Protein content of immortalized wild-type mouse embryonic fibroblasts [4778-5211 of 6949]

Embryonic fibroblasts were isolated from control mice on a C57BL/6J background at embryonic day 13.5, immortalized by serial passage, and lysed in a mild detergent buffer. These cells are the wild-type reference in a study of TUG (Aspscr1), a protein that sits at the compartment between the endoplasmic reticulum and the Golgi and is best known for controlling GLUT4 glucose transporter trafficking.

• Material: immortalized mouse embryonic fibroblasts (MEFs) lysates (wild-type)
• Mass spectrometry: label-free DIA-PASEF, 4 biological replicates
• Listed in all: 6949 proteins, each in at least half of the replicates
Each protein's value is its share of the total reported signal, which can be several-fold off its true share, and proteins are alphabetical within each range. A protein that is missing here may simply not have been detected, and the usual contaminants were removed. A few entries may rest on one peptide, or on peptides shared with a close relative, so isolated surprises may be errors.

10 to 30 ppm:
Gene name	Name
Accs	1-aminocyclopropane-1-carboxylate synthase-like protein 1
Acin1	Apoptotic chromatin condensation inducer in the nucleus
Acot8	Acyl-coenzyme A thioesterase 8
Actr10	Actin-related protein 10
Adam15	Disintegrin and metalloproteinase domain-containing protein 15
Adar	Double-stranded RNA-specific adenosine deaminase
Adck1	AarF domain-containing protein kinase 1
Adck5	Uncharacterized aarF domain-containing protein kinase 5
Adgre5	Adhesion G protein-coupled receptor E5
Adgrg6	Adhesion G-protein coupled receptor G6
Ag2	Uncharacterized protein C11orf96 homolog
Ak5	Adenylate kinase isoenzyme 5
Ak6	Adenylate kinase isoenzyme 6
Akap10	A-kinase anchor protein 10, mitochondrial
Akt3	RAC-gamma serine/threonine-protein kinase
Alg11	GDP-Man:Man(3)GlcNAc(2)-PP-Dol alpha-1,2-mannosyltransferase
Alg13	UDP-N-acetylglucosamine transferase subunit ALG13
Als2cl	ALS2 C-terminal-like protein
Ank2	Ankyrin-2
Ankrd28	Serine/threonine-protein phosphatase 6 regulatory ankyrin repeat subunit A
Anks1a	Ankyrin repeat and SAM domain-containing protein 1A
Ap4b1	AP-4 complex subunit beta-1
Apba3	Amyloid-beta A4 precursor protein-binding family A member 3
Appl2	DCC-interacting protein 13-beta
Arb2a	Cotranscriptional regulator ARB2A
Ark2n	Protein ARK2N
Armt1	Damage-control phosphatase ARMT1
Arnt	Aryl hydrocarbon receptor nuclear translocator
Asah2	Neutral ceramidase
Atf7ip	Activating transcription factor 7-interacting protein 1
Atg101	Autophagy-related protein 101
Atn1	Atrophin-1
Atoh1	Transcription factor Atoh1
Atp2c1	Calcium-transporting ATPase type 2C member 1
Atpaf1	ATP synthase mitochondrial F1 complex assembly factor 1
Atr	Serine/threonine-protein kinase ATR
Atraid	All-trans retinoic acid-induced differentiation factor
B3gat3	Galactosylgalactosylxylosylprotein 3-beta-glucuronosyltransferase 3
Birc2	Baculoviral IAP repeat-containing protein 2
Bloc1s3	Biogenesis of lysosome-related organelles complex 1 subunit 3
Bmpr1a	Bone morphogenetic protein receptor type-1A
Bod1	Biorientation of chromosomes in cell division protein 1
Bora	Protein aurora borealis
Brap	BRCA1-associated protein
Brat1	Integrator complex assembly factor BRAT1
Brix1	Ribosome biogenesis protein BRX1 homolog
Btbd1	BTB/POZ domain-containing protein 1
Bud13	BUD13 homolog
Bysl	Bystin
C4b	Complement C4-B
Cacul1	CDK2-associated and cullin domain-containing protein 1
Camsap1	Calmodulin-regulated spectrin-associated protein 1
Camsap2	Calmodulin-regulated spectrin-associated protein 2
Capn8	Calpain-8
Card19	Caspase recruitment domain-containing protein 19
Carmil1	F-actin-uncapping protein LRRC16A
Cars2	Probable cysteine--tRNA ligase, mitochondrial
Casp12	Caspase-12
Casp2	Caspase-2
Casp9	Caspase-9
Castor2	Cytosolic arginine sensor for mTORC1 subunit 2
Cav2	Caveolin-2
Ccdc137	Coiled-coil domain-containing protein 137
Ccdc51	Mitochondrial potassium channel
CCDC59	Thyroid transcription factor 1-associated protein 26
Ccdc97	Coiled-coil domain-containing protein 97
Ccnyl1	Cyclin-Y-like protein 1
Cdc26	Anaphase-promoting complex subunit CDC26
Cdk12	Cyclin-dependent kinase 12
Cdk13	Cyclin-dependent kinase 13
Cdk17	Cyclin-dependent kinase 17
Cdkn2a	Tumor suppressor ARF
Cdkn2b	Cyclin-dependent kinase 4 inhibitor B
Cgn	Cingulin
Cgnl1	Cingulin-like protein 1
Chd1	Chromodomain-helicase-DNA-binding protein 1
Chek1	Serine/threonine-protein kinase Chk1
CHURC1	Protein Churchill
Ciao2b	Cytosolic iron-sulfur assembly component 2B
Ciao3	Cytosolic iron-sulfur assembly component 3
Clcn7	H(+)/Cl(-) exchange transporter 7
Clstn1	Calsyntenin-1
Clybl	Citramalyl-CoA lyase, mitochondrial
Cmtm4	CKLF-like MARVEL transmembrane domain-containing protein 4
Cnot4	CCR4-NOT transcription complex subunit 4
Cnot6l	CCR4-NOT transcription complex subunit 6-like
Col6a2	Collagen alpha-2(VI) chain
Coq5	2-methoxy-6-polyprenyl-1,4-benzoquinol methylase, mitochondrial
Coq7	NADPH-dependent 3-demethoxyubiquinone 3-hydroxylase, mitochondrial
Cox19	Cytochrome c oxidase assembly protein COX19
Cpe	Carboxypeptidase E
Cpsf2	Cleavage and polyadenylation specificity factor subunit 2
Cstf2t	Cleavage stimulation factor subunit 2 tau variant
Ctdnep1	CTD nuclear envelope phosphatase 1
Ctnnd2	Catenin delta-2
Custos	Protein CUSTOS
Cwc22	Pre-mRNA-splicing factor CWC22 homolog
Dap	Death-associated protein 1
Dcaf5	DDB1- and CUL4-associated factor 5
Dera	Deoxyribose-phosphate aldolase
Dgke	Diacylglycerol kinase epsilon
Dipk2a	Divergent protein kinase domain 2A
DMAC2L	ATP synthase subunit s, mitochondrial
Dmxl1	DmX-like protein 1
Dnajb2	DnaJ homolog subfamily B member 2
Dock9	Dedicator of cytokinesis protein 9
Dph6	Diphthine--ammonia ligase
Dph7	Diphthine methyltransferase
Dpp8	Dipeptidyl peptidase 8
DSCC1	Sister chromatid cohesion protein DCC1
Dxo	Decapping and exoribonuclease protein
Dyrk1a	Dual specificity tyrosine-phosphorylation-regulated kinase 1A
Eef1akmt2	EEF1A lysine methyltransferase 2
Efhd2	EF-hand domain-containing protein D2
Ei24	Etoposide-induced protein 2.4
Eif1b	Eukaryotic translation initiation factor 1b
Eif4enif1	Eukaryotic translation initiation factor 4E transporter
Elovl6	Very long chain fatty acid elongase 6
Eola1	Protein EOLA1
Epn1	Epsin-1
Erf	ETS domain-containing transcription factor ERF
Etnk1	Ethanolamine kinase 1
Evi5	Ecotropic viral integration site 5 protein
EXT1	Exostosin-1
Extl3	Exostosin-like 3
F8a1	40-kDa huntingtin-associated protein
Fam118a	Protein FAM118A
FAM168B	Myelin-associated neurite-outgrowth inhibitor
Fam83d	Protein FAM83D
Fastkd5	FAST kinase domain-containing protein 5, mitochondrial
FBXL20	F-box/LRR-repeat protein 20
Fbxl8	F-box/LRR-repeat protein 8
Fbxo21	F-box only protein 21
Fbxo3	F-box only protein 3
Fdx2	Ferredoxin-2, mitochondrial
Fhip2b	FHF complex subunit HOOK-interacting protein 2B
FITM2	Acyl-coenzyme A diphosphatase FITM2
Flywch1	FLYWCH-type zinc finger-containing protein 1
Fmc1	Protein FMC1 homolog
Foxj2	Forkhead box protein J2
Foxp4	Forkhead box protein P4
Fpgs	Folylpolyglutamate synthase, mitochondrial
FRRS1	Ferric-chelate reductase 1
Galc	Galactocerebrosidase
Galnt17	Polypeptide N-acetylgalactosaminyltransferase 17
Gas7	Growth arrest-specific protein 7
Gatb	Glutamyl-tRNA(Gln) amidotransferase subunit B, mitochondrial
Gcc1	GRIP and coiled-coil domain-containing protein 1
Gchfr	GTP cyclohydrolase 1 feedback regulatory protein
Gdap1l1	Ganglioside-induced differentiation-associated protein 1-like 1
Gdap2	Ganglioside-induced differentiation-associated protein 2
Gemin7	Gem-associated protein 7
Gkap1	G kinase-anchoring protein 1
Glmp	Glycosylated lysosomal membrane protein
Glt8d1	Glycosyltransferase 8 domain-containing protein 1
Gmeb2	Glucocorticoid modulatory element-binding protein 2
Gmip	GEM-interacting protein
Gmnn	Geminin
Gnl3l	Guanine nucleotide-binding protein-like 3-like protein
Gon7	EKC/KEOPS complex subunit GON7
Gosr2	Golgi SNAP receptor complex member 2
Gpc1	Glypican-1
Gpn3	GPN-loop GTPase 3
Gprin3	G protein-regulated inducer of neurite outgrowth 3
Gtf2a1	Transcription initiation factor IIA subunit 1
Gtf2e2	General transcription factor IIE subunit 2
Gtf3c2	General transcription factor 3C polypeptide 2
Gxylt1	Glucoside xylosyltransferase 1
H2ac4/H2ac6/H2ac7/…	Histone H2A type 1-B
Haus3	HAUS augmin-like complex subunit 3
Hdac10	Polyamine deacetylase HDAC10
Hdhd3	Haloacid dehalogenase-like hydrolase domain-containing protein 3
Hebp2	Heme-binding protein 2
HERPUD2	Homocysteine-responsive endoplasmic reticulum-resident ubiquitin-like domain member 2 protein
Hps6	BLOC-2 complex member HPS6
Hsdl2	Hydroxysteroid dehydrogenase-like protein 2
Hsf1	Heat shock factor protein 1
Ids	Iduronate 2-sulfatase
Ifi205a	Interferon-activable protein 205-A
Ifit1	Antiviral innate immune response effector IFIT1
Ifrd1	Interferon-related developmental regulator 1
Ift172	Intraflagellar transport protein 172 homolog
Igsf3	Immunoglobulin superfamily member 3
Inpp5f	Phosphatidylinositide phosphatase SAC2
Ints10	Integrator complex subunit 10
Ints6	Integrator complex subunit 6
Ints7	Integrator complex subunit 7
Ipo8	Importin-8
Iqsec1	IQ motif and SEC7 domain-containing protein 1
Isca2	Iron-sulfur cluster assembly 2 homolog, mitochondrial
Itm2c	Integral membrane protein 2C
Itpkc	Inositol-trisphosphate 3-kinase C
Itprip	Inositol 1,4,5-trisphosphate receptor-interacting protein
Jmjd1c	Probable JmjC domain-containing histone demethylation protein 2C
Jph2	Junctophilin-2
KDELR2	ER lumen protein-retaining receptor 2
Kifap3	Kinesin-associated protein 3
Klhl1	Kelch-like protein 1
Klhl42	Kelch-like protein 42
Kras	GTPase KRas
Lamb2	Laminin subunit beta-2
Ldlrap1	Low density lipoprotein receptor adapter protein 1
Lias	Lipoyl synthase, mitochondrial
Llgl1	Lethal(2) giant larvae protein homolog 1
Lmo4	LIM domain transcription factor LMO4
Lrch1	Leucine-rich repeat and calponin homology domain-containing protein 1
Ly9	T-lymphocyte surface antigen Ly-9
Lyplal1	Lysophospholipase-like protein 1
Macrod1	ADP-ribose glycohydrolase MACROD1
MAIP1	m-AAA protease-interacting protein 1, mitochondrial
Map4k3	Mitogen-activated protein kinase kinase kinase kinase 3
Mars2	Methionine--tRNA ligase, mitochondrial
Mastl	Serine/threonine-protein kinase greatwall
Mcm3ap	Germinal-center associated nuclear protein
Mea1	Male-enhanced antigen 1
Med15	Mediator of RNA polymerase II transcription subunit 15
Med20	Mediator of RNA polymerase II transcription subunit 20
Med25	Mediator of RNA polymerase II transcription subunit 25
Mff	Mitochondrial fission factor
Micall1	MICAL-like protein 1
MIGA2	Mitoguardin 2
Mios	GATOR2 complex protein MIOS
Mlf2	Myeloid leukemia factor 2
Mpp2	MAGUK p55 subfamily member 2
Mpv17	Mitochondrial inner membrane protein Mpv17
Mras	Ras-related protein M-Ras
Mrpl27	Large ribosomal subunit protein bL27m
Mrpl57	Large ribosomal subunit protein mL63
Mrps18c	Small ribosomal subunit protein bS18m
Mrps2	Small ribosomal subunit protein uS2m
Mrps24	Small ribosomal subunit protein uS3m
Mrrf	Ribosome-recycling factor, mitochondrial
Msi2	RNA-binding protein Musashi homolog 2
Mtmr10	Myotubularin-related protein 10
Naa16	N-alpha-acetyltransferase 16, NatA auxiliary subunit
Naa38	N-alpha-acetyltransferase 38, NatC auxiliary subunit
Nav1	Neuron navigator 1
Ncapg2	Condensin-2 complex subunit G2
Ndufb6	NADH dehydrogenase [ubiquinone] 1 beta subcomplex subunit 6
Nfatc1	Nuclear factor of activated T-cells, cytoplasmic 1
Nfx1	Transcriptional repressor NF-X1
Nfyb	Nuclear transcription factor Y subunit beta
Ngly1	Peptide-N(4)-(N-acetyl-beta-glucosaminyl)asparagine amidase
Nhsl3	NHS-like protein 3
Niban1	Protein Niban 1
Nme6	Nucleoside diphosphate kinase 6
Nom1	Nucleolar MIF4G domain-containing protein 1
Nprl3	GATOR1 complex protein NPRL3
Nsmce2	E3 SUMO-protein ligase NSE2
Nsun4	5-cytosine rRNA methyltransferase NSUN4
Nsun6	tRNA (cytosine(72)-C(5))-methyltransferase NSUN6
Nubpl	Iron-sulfur cluster transfer protein NUBPL
Nudt16	U8 snoRNA-decapping enzyme
Nudt19	Acyl-coenzyme A diphosphatase NUDT19
Nudt22	Uridine diphosphate glucose pyrophosphatase NUDT22
Nuf2	Kinetochore protein Nuf2
Nufip1	FMR1-interacting protein NUFIP1
Numb	Protein numb homolog
Nup58	Nucleoporin p58/p45
Nusap1	Nucleolar and spindle-associated protein 1
Oas3	2'-5'-oligoadenylate synthase 3
Oplah	5-oxoprolinase
Orc6	Origin recognition complex subunit 6
ORMDL1/ORMDL2	ORM1-like protein 1
Osbpl2	Oxysterol-binding protein-related protein 2
Paat	ATPase PAAT
Pabir1	P2R1A-PPP2R2A-interacting phosphatase regulator 1
Paip2b	Polyadenylate-binding protein-interacting protein 2B
Pak3	Serine/threonine-protein kinase PAK 3
Pals1	Protein PALS1
Pard3	Partitioning defective 3 homolog
Parg	Poly(ADP-ribose) glycohydrolase
Pbx1	Pre-B-cell leukemia transcription factor 1
Pcare	Photoreceptor cilium actin regulator
Pdss2	All trans-polyprenyl-diphosphate synthase PDSS2
PDZD11	PDZ domain-containing protein 11
Pecr	Peroxisomal trans-2-enoyl-CoA reductase
Pex3	Peroxisomal biogenesis factor 3
Pgk2	Phosphoglycerate kinase 2
Phospho2	Pyridoxal phosphate phosphatase PHOSPHO2
PIK3CA	Phosphatidylinositol 4,5-bisphosphate 3-kinase catalytic subunit alpha isoform
Pik3r4	Phosphoinositide 3-kinase regulatory subunit 4
Pip4k2a	Phosphatidylinositol 5-phosphate 4-kinase type-2 alpha
Pithd1	PITH domain-containing protein 1
Pja2	E3 ubiquitin-protein ligase Praja-2
Plcd3	1-phosphatidylinositol 4,5-bisphosphate phosphodiesterase delta-3
Pld1	Phospholipase D1
Plekha3	Pleckstrin homology domain-containing family A member 3
Plekhf2	Pleckstrin homology domain-containing family F member 2
Pole	DNA polymerase epsilon catalytic subunit A
Polr1a	DNA-directed RNA polymerase I subunit RPA1
Polr3k	DNA-directed RNA polymerase III subunit RPC10
Pop7	Ribonuclease P protein subunit p20
Pou2f1	POU domain, class 2, transcription factor 1
Ppie	Peptidyl-prolyl cis-trans isomerase E
Ppil2	RING-type E3 ubiquitin-protein ligase PPIL2
PPM1L	Protein phosphatase 1L
Ppp1r10	Serine/threonine-protein phosphatase 1 regulatory subunit 10
Ppp2r5a	Serine/threonine-protein phosphatase 2A 56 kDa regulatory subunit alpha isoform
Prkg1	cGMP-dependent protein kinase 1
Ptdss2	Phosphatidylserine synthase 2
Ptpmt1	Phosphatidylglycerophosphatase and protein-tyrosine phosphatase 1
Ptpn14	Tyrosine-protein phosphatase non-receptor type 14
Qsox1	Sulfhydryl oxidase 1
R3hdm4	R3H domain-containing protein 4
Rab2b	Ras-related protein Rab-2B
RAB30	Ras-related protein Rab-30
Rad51ap1	RAD51-associated protein 1
Ralgps2	Ras-specific guanine nucleotide-releasing factor RalGPS2
Rassf1	Ras association domain-containing protein 1
Rbck1	RanBP-type and C3HC4-type zinc finger-containing protein 1
Rbl1	Retinoblastoma-like protein 1
Rcc1l	RCC1-like G exchanging factor-like protein
Rcor1	REST corepressor 1
RDH10	Retinol dehydrogenase 10
Rdh13	Retinol dehydrogenase 13
Rfk	Riboflavin kinase
Rgs10	Regulator of G-protein signaling 10
Rgs12	Regulator of G-protein signaling 12
Rnf25	E3 ubiquitin-protein ligase RNF25
Rp2	Protein XRP2
Rpl7l1	Large ribosomal subunit protein uL30-like 1
Rpp38	Ribonuclease P protein subunit p38
Rprd1a	Regulation of nuclear pre-mRNA domain-containing protein 1A
Rps6ka1	Ribosomal protein S6 kinase alpha-1
Rrad	GTP-binding protein RAD
Rrm2b	Ribonucleoside-diphosphate reductase subunit M2 B
Rrs1	Ribosome biogenesis regulatory protein homolog
Rtn4ip1	NAD(P)H oxidoreductase RTN4IP1, mitochondrial
Sap30bp	SAP30-binding protein
Scaf4	SR-related and CTD-associated factor 4
Scarf2	Scavenger receptor class F member 2
Scly	Selenocysteine lyase
Selenom	Selenoprotein M
Selenon	Selenoprotein N
Serpine1	Plasminogen activator inhibitor 1
Sgcd	Delta-sarcoglycan
Sh3rf1	E3 ubiquitin-protein ligase SH3RF1
Shroom2	Protein Shroom2
Sidt2	SID1 transmembrane family member 2
Sirt1	NAD-dependent protein deacetylase sirtuin-1
Sirt5	NAD-dependent protein deacylase sirtuin-5, mitochondrial
Slc25a36	Solute carrier family 25 member 36
Slc25a51	Mitochondrial nicotinamide adenine dinucleotide transporter SLC25A51
Slc35c1	GDP-fucose transporter 1
Slc38a7	Sodium-coupled neutral amino acid transporter 7
Slc9a6	Sodium/hydrogen exchanger 6
Sltm	SAFB-like transcription modulator
Slu7	Pre-mRNA-splicing factor SLU7
Smarca4	SWI/SNF-related matrix-associated actin-dependent regulator of chromatin subfamily A member 4
Smim20	Small integral membrane protein 20
Smn1	Survival motor neuron protein
Snx16	Sorting nexin-16
Sort1	Sortilin
Sp1	Transcription factor Sp1
Sp2	Transcription factor Sp2
Spc25	Kinetochore protein Spc25
Stk11ip	Serine/threonine-protein kinase 11-interacting protein
Stk38l	Serine/threonine-protein kinase 38-like
Strada	STE20-related kinase adapter protein alpha
Sts	Steryl-sulfatase
Stx16	Syntaxin-16
Sufu	Suppressor of fused homolog
Syde1	Rho GTPase-activating protein SYDE1
TADA1	Transcriptional adapter 1
Tars3	Threonine--tRNA ligase 2, cytoplasmic
TBATA	Protein TBATA
Tbc1d13	TBC1 domain family member 13
Tbc1d24	TBC1 domain family member 24
Tbc1d4	TBC1 domain family member 4
Tbck	TBC domain-containing protein kinase-like protein
Tbx15	T-box transcription factor TBX15
Tceal9	Transcription elongation factor A protein-like 9
Tcf12	Transcription factor 12
Tcp11l2	T-complex protein 11-like protein 2
Tdp2	Tyrosyl-DNA phosphodiesterase 2
Terf2	Telomeric repeat-binding factor 2
Tfdp1	Transcription factor Dp-1
Thbd	Thrombomodulin
Thtpa	Thiamine-triphosphatase
Timmdc1	Complex I assembly factor TIMMDC1, mitochondrial
Timp2	Metalloproteinase inhibitor 2
Tlk1	Serine/threonine-protein kinase tousled-like 1
Tmem115	Transmembrane protein 115
Tmem129	E3 ubiquitin-protein ligase TM129
Tmem87b	Transmembrane protein 87B
Tnfrsf23	Tumor necrosis factor receptor superfamily member 23
Tnks	Poly [ADP-ribose] polymerase tankyrase-1
Tprg1l	Tumor protein p63-regulated gene 1-like protein
Tpst2	Protein-tyrosine sulfotransferase 2
Trim2	Tripartite motif-containing protein 2
Trmt11	tRNA (guanine(10)-N(2))-methyltransferase TRMT11
Trmt44	Probable tRNA (uracil-O(2)-)-methyltransferase
Trrap	Transformation/transcription domain-associated protein
Ttc28	Tetratricopeptide repeat protein 28
Ttk	Dual specificity protein kinase TTK
Tusc3	Dolichyl-diphosphooligosaccharide--protein glycosyltransferase subunit TUSC3
Twsg1	Twisted gastrulation protein homolog 1
Txnrd2	Thioredoxin reductase 2, mitochondrial
Uaca	Uveal autoantigen with coiled-coil domains and ankyrin repeats
Ubald2	UBA-like domain-containing protein 2
Ubap1	Ubiquitin-associated protein 1
Ubiad1	UbiA prenyltransferase domain-containing protein 1
Uri1	Unconventional prefoldin RPB5 interactor
Usf1	Upstream stimulatory factor 1
USP12	Ubiquitin carboxyl-terminal hydrolase 12
Usp38	Ubiquitin carboxyl-terminal hydrolase 38
Utp4	U3 small nucleolar RNA-associated protein 4 homolog
Uvrag	UV radiation resistance-associated protein
Vipas39	Spermatogenesis-defective protein 39 homolog
Vma12	Vacuolar ATPase assembly protein VMA12
Wars2	Tryptophan--tRNA ligase, mitochondrial
Wdfy3	WD repeat and FYVE domain-containing protein 3
Wdhd1	WD repeat and HMG-box DNA-binding protein 1
Wdr91	WD repeat-containing protein 91
Wdtc1	WD and tetratricopeptide repeats protein 1
Wipf2	WAS/WASL-interacting protein family member 2
Xaf1	XIAP-associated factor 1
Xrcc4	DNA repair protein XRCC4
Yipf6	Protein YIPF6
Ythdc2	3'-5' RNA helicase YTHDC2
Yy1	Transcriptional repressor protein YY1
Zbed6	Zinc finger BED domain-containing protein 6
Zbtb7a	Zinc finger and BTB domain-containing protein 7A
Zc3hav1l	Zinc finger CCCH-type antiviral protein 1-like
Zfand1	AN1-type zinc finger protein 1
Zfand2b	AN1-type zinc finger protein 2B
Zfp91	E3 ubiquitin-protein ligase ZFP91
Zftraf1	Zinc finger TRAF-type-containing protein 1
Znf830	Zinc finger protein 830
Znhit2	Zinc finger HIT domain-containing protein 2
Znhit3	Zinc finger HIT domain-containing protein 3
Zrsr2-ps1	U2 small nuclear ribonucleoprotein auxiliary factor 35 kDa subunit-related protein 2-like
Zzef1	Zinc finger ZZ-type and EF-hand domain-containing protein 1